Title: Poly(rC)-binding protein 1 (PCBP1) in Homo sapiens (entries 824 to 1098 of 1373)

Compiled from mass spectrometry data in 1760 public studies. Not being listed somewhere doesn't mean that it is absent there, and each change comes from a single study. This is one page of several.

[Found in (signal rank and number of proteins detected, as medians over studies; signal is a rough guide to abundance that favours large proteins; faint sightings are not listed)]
- soleus muscle [#770 of 4700 (2 studies, 390 to 1200)]
- abdominal aorta [#280 of 600 (1 study)]
- red blood cells [#310 of 760 (5 studies, 280 to 440)]
- upper respiratory tract swabs (Homo sapiens with Severe acute respiratory syndrome coronavirus 2) [#400 of 1200 (1 study)]
- SNU-C5 cells (Homo sapiens with Escherichia coli) [#1100 of 9100 (1 study)]
- hair shaft [#240 of 440 (2 studies, 230 to 250)]
- vagina (microbial community with Homo sapiens) [#260 of 520 (1 study)]
- iPSC-derived neuronal cells [#1000 of 7600 (1 study)]
- PEO1 cells [#940 of 6300 (1 study)]
- Huh7 cells (Homo sapiens with MERS coronavirus) [#990 of 6900 (1 study)]
- substantia nigra [#830 of 4800 (3 studies, 590 to 920)]
- cervix [#260 of 460 (1 study)]
- mural thrombus [#510 of 1700 (1 study)]
- bone marrow mesenchymal stem cells [#770 of 4000 (3 studies, 310 to 1400)]
- bone marrow-derived mesenchymal stromal cells [#310 of 650 (1 study)]
- gingival epithelial cells [#410 of 1100 (1 study)]
- Huh7 cells (Homo sapiens with SARS coronavirus) [#990 of 6500 (1 study)]
- SNU-C5 cells [#1100 of 8000 (1 study)]
- osteoblasts [#1100 of 7100 (1 study)]
- retinal pigment epithelium [#1100 of 7100 (1 study)]
- cartilage chondrocytes [#700 of 3100 (1 study)]
- nasal secretions [#470 of 1400 (1 study)]
- ovarian clear cell carcinoma cells [#990 of 6100 (1 study)]
- OV231 cells [#1100 of 7200 (1 study)]
- cultured adipocytes [#990 of 6000 (1 study)]
- type 1 skeletal muscle fibers [#560 of 1900 (1 study)]
- HK-2 cells (Homo sapiens with Severe acute respiratory syndrome coronavirus 2) [#860 of 4300 (1 study)]
- lung fibroblasts on scaffold [#260 of 390 (1 study)]
- bile [#600 of 2000 (2 studies, 570 to 620)]
- intervertebral disc [#490 of 1400 (1 study)]
- testis [#840 of 3900 (2 studies, 200 to 1500)]
- type 2 skeletal muscle fibers [#600 of 1900 (1 study)]
- astrocytes (Homo sapiens with Human immunodeficiency virus 1 with Severe acute respiratory syndrome coronavirus 2) [#1000 of 5600 (1 study)]
- cancer-associated fibroblasts [#1100 of 6700 (2 studies, 740 to 1500)]
- BT-549 cells [#1100 of 5900 (4 studies, 290 to 1900)]
- NBL-S cells [#880 of 3900 (1 study)]
- occipital artery [#910 of 4200 (1 study)]
- astrocytes (Homo sapiens with Severe acute respiratory syndrome coronavirus 2) [#1100 of 5600 (1 study)]
- lens [#440 of 980 (1 study)]
- Hs 578T cells [#1100 of 5600 (2 studies, 530 to 1600)]
- epiretinal membrane [#480 of 1200 (1 study)]
- chorionic villi [#390 of 770 (1 study)]
- inner limiting membrane [#370 of 670 (1 study)]
- temporal artery [#920 of 4200 (1 study)]
- MEL202 R625G-DEG cells [#1300 of 7900 (1 study)]
- saliva [#420 of 840 (4 studies, 140 to 520)]
- Purkinje cells [#840 of 3400 (1 study)]
- meningioma [#480 of 1100 (3 studies, 220 to 660)]
- gingival crevicular fluid [#440 of 880 (1 study)]
- prefrontal cortex [#600 of 1600 (3 studies, 600 to 630)]
- low-grade serous ovarian cancer cells [#860 of 3400 (1 study)]
- follicular fluid [#470 of 980 (1 study)]
- OKF6/TERT1 cells [#980 of 4100 (1 study)]
- medulla-derived Silk-Ovarioids [#370 of 580 (1 study)]
- NLF cells [#920 of 3600 (1 study)]
- cortex-derived Silk-Ovarioids [#370 of 580 (1 study)]
- VM-Cub-1 cells [#760 of 2400 (1 study)]
- seminal plasma [#440 of 780 (1 study)]
- HBLAK cells [#780 of 2400 (1 study)]
- bronchoalveolar lavage fluid (Homo sapiens with Severe acute respiratory syndrome coronavirus 2) [#440 of 720 (1 study)]
- synovial membrane [#1400 of 7000 (1 study)]
- HEK293T cells (Homo sapiens with Severe acute respiratory syndrome coronavirus 2) [#1200 of 5200 (1 study)]
- myocardium [#910 of 2800 (1 study)]
- saliva (microbial community with Homo sapiens) [#570 of 1100 (1 study)]
- outer annulus fibrosus [#670 of 1500 (1 study)]
- stem cell-derived cerebral organoids [#1300 of 5600 (1 study)]
- giant cell tumor of bone cells [#1500 of 7000 (1 study)]
- semen [#750 of 1800 (1 study)]
- blood plasma [#590 of 1100 (2 studies, 560 to 630)]
- dorsolateral prefrontal cortex [#960 of 2800 (1 study)]
- skeletal muscle fibers [#840 of 2200 (7 studies, 320 to 1300)]
- K029A cells [#1500 of 6600 (1 study)]
- mesangial cells [#1600 of 6800 (1 study)]
- osteosarcoma cells [#1600 of 7100 (1 study)]
- wound fluid [#530 of 750 (1 study)]
- proximal tubular epithelial cells [#1500 of 6400 (1 study)]
- nucleus pulposus [#560 of 830 (1 study)]
- uterosacral ligament [#580 of 870 (1 study)]
- amniotic fluid cells [#850 of 1800 (3 studies, 340 to 1000)]
- muscle-tendon tissue [#1100 of 3000 (1 study)]
- surgical drain fluid [#840 of 1700 (1 study)]
- OCI cells [#1100 of 2900 (1 study)]
- meninges [#1200 of 3100 (1 study)]
- HaCaT cells (Homo sapiens with Human alphaherpesvirus 1) [#1700 of 5800 (1 study)]
- urine [#1100 of 2200 (5 studies, 440 to 1500)]
- fibroblasts (Homo sapiens with Human betaherpesvirus 5) [#2000 of 6900 (1 study)]
- QH cells [#1500 of 3500 (1 study)]
- RC-K8 cells [#2400 of 7800 (1 study)]
- CHME3 cells [#1700 of 3800 (1 study)]
- HLE-B3 cells [#1900 of 4600 (1 study)]
- valve interstitial cells [#2600 of 7600 (1 study)]
- embryoid bodies [#2700 of 7200 (1 study)]
- OCI-Ly1 cells [#3100 of 7900 (1 study)]

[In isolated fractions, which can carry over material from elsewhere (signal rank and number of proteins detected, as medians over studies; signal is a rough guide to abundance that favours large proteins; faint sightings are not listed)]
- MDA-MB-231 cells, nucleus [#48 of 4600 (1 study)]
- HD-MB03 cells, nucleus [#38 of 2200 (1 study)]
- BLaER1 cells, chromatin [#60 of 4800 (1 study)]
- KU812 cells, RNA-binding proteome [#40 of 1400 (1 study)]
- naive pluripotent stem cells, chromatin [#83 of 5600 (1 study)]
- SU-DHL-5 cells, chromatin [#74 of 3400 (1 study)]
- MDA-MB-231 cells, membranes [#84 of 4300 (1 study)]
- U2OS cells, SDS-insoluble fraction [#43 of 1000 (1 study)]
- HEK293F cells, nucleus [#100 of 5100 (1 study)]
- 16HBE14o- cells, microvesicles [#92 of 3800 (1 study)]
- engineered vascular tissue, ECM-enriched extract (guanidine) [#130 of 7800 (1 study)]
- T128 cells, cell surface [#79 of 2800 (1 study)]
- U2OS cells, nucleus [#90 of 3100 (1 study)]
- engineered vascular tissue, soluble extract [#150 of 8100 (1 study)]
- rhabdomyosarcoma cells, membranes [#120 of 4500 (1 study)]
- NCCIT cells, membranes [#120 of 3400 (1 study)]
- frontal cortex, sarkosyl-insoluble fraction [#100 of 2100 (1 study)]
- kidney organoids, cellular fraction [#160 of 4100 (1 study)]
- foreskin fibroblasts, cytoplasm [#190 of 5900 (1 study)]
- C-33 A cells, cytoplasm [#120 of 2300 (1 study)]
- MDA-MB-231 cells, cytosol [#170 of 4200 (1 study)]
- KBM-7 cells, chromatin [#150 of 3200 (1 study)]
- JEG-3 cells, extracellular vesicles (Homo sapiens with Zika virus) [#110 of 1600 (1 study)]
- 16HBE14o- cells, microvesicles (Homo sapiens with Mycobacteroides abscessus) [#190 of 4500 (1 study)]
- virions (Zaire ebolavirus with Homo sapiens) [#160 of 3300 (1 study)]
- fetal cortex cerebroids, soluble ECM fraction [#150 of 2800 (1 study)]
- RPE1 cells, DNA-protein cross-links [#140 of 2200 (1 study)]
- U937 cells, culture medium [#140 of 2100 (1 study)]
- Caco-2 cells, culture medium [#130 of 2000 (1 study)]
- HEK293F cells, cytoplasm [#240 of 5700 (1 study)]
- THP-1 cells, culture medium [#140 of 2000 (1 study)]
- MDA-MB-231 cells, cell surface [#68 of 450 (1 study)]
- HEK293 cells, nucleoplasm [#200 of 3700 (2 studies, 190 to 200)]
- HIPEC cells, extracellular vesicles [#160 of 2200 (1 study)]
- seminal plasma, extracellular vesicles [#160 of 2200 (1 study)]
- liver, RIPA-insoluble fraction [#130 of 1600 (1 study)]
- U2OS cells, chromatin [#200 of 3600 (2 studies, 150 to 240)]
- MCF7 cells, cytosol [#95 of 810 (1 study)]
- HCT116 cells, nucleus [#200 of 3500 (3 studies, 190 to 320)]
- HIPEC cells, extracellular vesicles (Homo sapiens with Human betaherpesvirus 5) [#160 of 2300 (1 study)]
- JEG-3 cells, extracellular vesicles [#140 of 1600 (1 study)]
- SK-MEL-147 cells, extracellular vesicles [#77 of 500 (1 study)]
- colorectal cancer organoids, culture medium [#210 of 3700 (1 study)]
- stomach, ultrafiltrate fraction (<10 kDa) [#71 of 410 (1 study)]
- HEK293 cells, soluble fraction [#230 of 4300 (1 study)]
- umbilical vein endothelial cells, mitochondria (Homo sapiens with Acinetobacter baumannii) [#190 of 2600 (1 study)]
- Jurkat cells, extracellular vesicles [#240 of 4100 (2 studies, 140 to 350)]
- H1299 cells, extracellular vesicles [#97 of 640 (1 study)]
- breast cancer cell lines, culture medium [#150 of 1500 (1 study)]
- HEK293 cells, exported nanoparticle-condensate complexes [#200 of 2500 (1 study)]
- breast, extracellular matrix [#92 of 540 (1 study)]
- OE21 cells, culture medium [#140 of 1200 (1 study)]
- cerebral cortex, insoluble fraction [#140 of 1200 (1 study)]
- HUVEC, extracellular matrix deposit [#170 of 1700 (1 study)]
- brain tumor, extracellular matrix [#78 of 340 (1 study)]
- HepG2 cells, culture medium [#140 of 1100 (1 study)]
- salivary pellicle, 3-min pellicle [#93 of 470 (1 study)]
- kidney organoids, extracellular matrix [#260 of 3500 (1 study)]
- MDA-MB-231 cells, sheddome supernatant [#200 of 2100 (1 study)]
- C91/PL cells, virions (Homo sapiens with Human T-lymphotropic virus 1) [#200 of 2100 (1 study)]
- fetal cortex cerebroids, insoluble extracellular matrix fraction [#220 of 2500 (1 study)]
- PANC-1 cells, culture medium [#240 of 2800 (1 study)]
- NBL-S cells, plasma membrane [#320 of 4800 (1 study)]
- induced pluripotent stem cells, mitochondria-enriched membranes [#260 of 3300 (1 study)]
- lung, soluble fraction [#220 of 2300 (1 study)]
- IMR-90 cells, insoluble fraction [#400 of 7300 (1 study)]
- HUVEC, culture medium [#260 of 3100 (1 study)]
- LAPC-4 cells, extracellular vesicles [#360 of 5600 (1 study)]
- RPE1 cells, chromatin [#320 of 4600 (1 study)]
- circulating angiogenic cells, culture medium [#160 of 1100 (1 study)]
- T-47D cells, extracellular vesicles [#130 of 690 (1 study)]
- vascular smooth muscle cells, extracellular vesicles [#300 of 3900 (1 study)]
- MEG-01 cells, secretome [#240 of 2300 (1 study)]
- MIA PaCa-2 cells, membranes [#230 of 2300 (1 study)]
- kidney tubulointerstitium, extracellular matrix-enriched fraction [#190 of 1500 (1 study)]
- virions (Human betaherpesvirus 5 with Homo sapiens) [#240 of 2300 (2 studies, 130 to 340)]
- HEK293T cells, FUS droplets [#240 of 2400 (1 study)]
- HEK293 cells, cytosol [#230 of 2200 (2 studies, 120 to 340)]
- KE-37 cells, centrosomes [#270 of 3000 (1 study)]
- RS4;11 cells, cell surface [#260 of 2600 (1 study)]
- HEK293T cells, polyG inclusions [#110 of 520 (1 study)]
- NGP cells, plasma membrane [#380 of 5500 (1 study)]
- HL-60 cells, SMA-resistant membranes [#190 of 1400 (1 study)]
- fetal cortex cerebroids, cellular CHAPS-soluble fraction [#270 of 2700 (1 study)]
- SiHa cells, cytoplasm [#240 of 2200 (1 study)]
- KG-1a cells, SMA-resistant membranes [#270 of 2700 (1 study)]
- MM.1S cells, cell surface [#280 of 2900 (1 study)]
- prefrontal cortex, extracellular matrix [#99 of 350 (1 study)]
- HEK293 cells, chromatin [#360 of 4500 (1 study)]
- iPSC-derived astrocytes, extracellular vesicles [#320 of 3600 (1 study)]
- MOLM-14 cells, extracellular vesicles [#280 of 2800 (1 study)]
- pancreatic cancer cell lines, nucleus [#280 of 2800 (1 study)]
- salivary pellicle, pellicle [#110 of 450 (1 study)]
- HL-60 cells, nucleus [#210 of 1600 (2 studies)]
- A3.01 cells, extracellular vesicles [#150 of 770 (1 study)]
- MCF-7 cells, extracellular vesicles [#260 of 2400 (2 studies, 83 to 440)]
- stomach, ultrafiltrate below 10 kDa [#220 of 1700 (1 study)]
- HCT116 cells, culture medium [#270 of 2500 (1 study)]
- OMM2.5 cells, extracellular vesicles [#220 of 1600 (1 study)]
- MDS-L cells, nucleus [#270 of 2400 (1 study)]
- MIA PaCa-2 cells, culture medium [#280 of 2600 (2 studies, 260 to 300)]
- U2OS cells, mitochondria [#260 of 2100 (1 study)]
- AMO-1 cells, cell surface [#280 of 2600 (3 studies, 250 to 440)]
- foreskin fibroblasts, nucleus [#370 of 4500 (1 study)]
- Man-13 embryonic stem cells, culture medium [#270 of 2300 (1 study)]
- HEK293F cells, cytosol [#300 of 2900 (1 study)]
- IMR-90 cells, soluble fraction [#480 of 7100 (1 study)]
- neutrophils, cytosol [#180 of 980 (2 studies, 110 to 250)]
- HEK293 cells, Sarkosyl-soluble fraction [#330 of 3300 (1 study)]
- cerebellum, extracellular matrix [#110 of 390 (1 study)]
- BJ fibroblasts, protein aggregates [#220 of 1500 (1 study)]
- iPSC-derived astrocytes, extracellular vesicles (Homo sapiens with JC polyomavirus) [#340 of 3600 (1 study)]
- Jurkat cells, SMA-resistant membranes [#220 of 1500 (1 study)]
- monocyte-derived macrophages, cell surface [#170 of 890 (1 study)]
- T98G cells, culture medium [#120 of 450 (1 study)]
- HCT116 cells, cytoplasm [#320 of 3000 (2 studies, 270 to 360)]
- N/TERT keratinocytes, cell surface [#310 of 2800 (1 study)]
- U2OS cells, microtubule-enriched residue [#310 of 2800 (1 study)]
- THP-1 macrophages, lipid droplets [#230 of 1600 (1 study)]
- hippocampus, extracellular matrix [#130 of 500 (1 study)]
- U2OS cells, mitochondria-enriched membranes [#360 of 3900 (1 study)]
- 16HBE14o- cells, extracellular vesicles [#200 of 1200 (1 study)]
- induced pluripotent stem cells, culture medium [#230 of 1600 (1 study)]
- pancreatic cancer cell lines, cell surface [#350 of 3600 (1 study)]
- AGS cells, extracellular vesicles (Homo sapiens with Helicobacter pylori) [#240 of 1600 (1 study)]
- MDA-MB-231 cells, extracellular vesicles [#270 of 2000 (4 studies, 190 to 350)]
- trophectoderm stem cells, extracellular vesicles [#290 of 2300 (1 study)]
- iPSC-derived motor neurons, synaptosomes [#350 of 3300 (1 study)]
- HEK293 cells, polysome fractions 11-20 [#290 of 2300 (1 study)]
- fibroblasts, cytosol [#480 of 6100 (1 study)]
- NCI-H358 cells in decellularized lung scaffold, extracellular matrix extract (Homo sapiens with Rattus norvegicus) [#340 of 3000 (1 study)]
- iPSC-derived cortical neurons, insoluble fraction [#350 of 3200 (1 study)]
- HCT116 cells, membranes [#350 of 3100 (2 studies, 280 to 410)]
- 1411H cells, culture medium [#200 of 990 (1 study)]
- MCF10A cells, extracellular vesicles [#280 of 2100 (1 study)]
- MIA PaCa-2 cells, soluble fraction [#280 of 2000 (1 study)]
- HEK293F cells, sucrose cushion pellet [#290 of 2000 (1 study)]
- H1299 cells, nuclear inclusions [#370 of 3300 (1 study)]
- HEK293 cells, polysome fractions 9-10 [#350 of 2900 (1 study)]
- Huh7 cells, polysomes (Homo sapiens with Poliovirus) [#200 of 990 (1 study)]
- U2OS cells, mitochondrial membranes [#390 of 3600 (1 study)]
- endothelial cells, soluble fraction [#150 of 530 (1 study)]
- apoptotic bodies, extracellular vesicles [#310 of 2200 (1 study)]
- K562 cells, extracellular vesicles [#230 of 1200 (1 study)]
- N/TERT keratinocytes, culture medium [#180 of 740 (1 study)]
- LS1034 cells, culture medium [#500 of 5700 (1 study)]
- neuroblastoma tumoroids, culture medium [#230 of 1200 (1 study)]
- PC-3 cells, membranes [#450 of 4600 (1 study)]
- fibroblasts, cytosol (Homo sapiens with Murine respirovirus) [#510 of 5900 (1 study)]
- myeloma plasma cells, cell surface [#300 of 2000 (1 study)]
- keratinocytes, integrin adhesion complexes [#260 of 1500 (1 study)]
- iPSC-derived cardiac fibroblast matrix, decellularized extracellular matrix [#510 of 5700 (1 study)]
- HEK293T cells, culture medium [#260 of 1600 (1 study)]
- iPSC-derived astrocytes, culture medium [#380 of 3100 (1 study)]
- PNT2 cells, membranes [#370 of 3000 (1 study)]
- LN-18 cells, culture medium [#150 of 510 (1 study)]
- glioblastoma cells, mitochondria-associated membranes [#590 of 7500 (1 study)]
- cerebral cortex, microvessels [#530 of 6100 (1 study)]
- H3255 cells, culture medium [#200 of 840 (1 study)]
- NALM-6 cells, SMA-resistant membranes [#170 of 580 (1 study)]
- Huh7 cells, polysomes [#220 of 990 (1 study)]
- iPSC-derived cardiomyocytes, culture medium [#280 of 1500 (1 study)]
- EBV B lymphoblastoid cells, cell surface [#370 of 2700 (1 study)]
- MIHA cells, extracellular vesicles [#300 of 1800 (1 study)]
- neuroblastoma xenograft, plasma membrane [#470 of 4300 (1 study)]
- fibroblasts, mitochondria-enriched membranes [#400 of 3100 (1 study)]
- pancreatic ductal adenocarcinoma cells, secretome [#400 of 3100 (1 study)]
- pancreatic stellate cells, culture medium [#330 of 2100 (1 study)]
- SH-SY5Y cells, cell surface [#350 of 2300 (1 study)]
- MRC-5 cells, membranes [#380 of 2800 (1 study)]
- myotubes, culture medium [#360 of 2500 (1 study)]
- MDA-MB-468 cells, culture medium [#360 of 2400 (1 study)]
- BJAB cells, cell surface [#220 of 940 (1 study)]
- HEK293T cells, microsomes [#580 of 6400 (1 study)]
- HAP1 cells, nucleus [#360 of 2400 (1 study)]
- aorta, heparin cation exchange peak [#320 of 1900 (1 study)]
- placenta, extracellular matrix [#240 of 1100 (1 study)]
- Kelly cells, culture medium [#200 of 690 (1 study)]
- glomerulus, extracellular matrix-enriched fraction [#240 of 1100 (1 study)]
- A431 cells, culture medium [#250 of 1100 (1 study)]
- spinal cord, insoluble fraction [#200 of 690 (1 study)]
- skin, cellular extract [#290 of 1500 (1 study)]